## PF3D7_1339700 Uncharacterized protein in Plasmodium falciparum

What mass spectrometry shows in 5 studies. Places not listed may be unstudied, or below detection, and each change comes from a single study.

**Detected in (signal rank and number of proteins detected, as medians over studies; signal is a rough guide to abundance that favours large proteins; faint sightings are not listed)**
- cultured cells (Plasmodium falciparum with Homo sapiens) [#1700 of 2600 (1 study)]
- cultured cells [#2100 of 3900 (2 studies, 1800 to 2400)]
- asexual blood stage (Plasmodium falciparum with Homo sapiens) [#2700 of 5900 (1 study)]
- gametocytes [#2900 of 4300 (1 study)]

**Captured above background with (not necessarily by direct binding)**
- PfFBXO1-TurboID with biotin vs without biotin [streptavidin pull-downs from PfFBXO1-TurboID Plasmodium falciparum schizonts]: quantified only in biotin (n=3)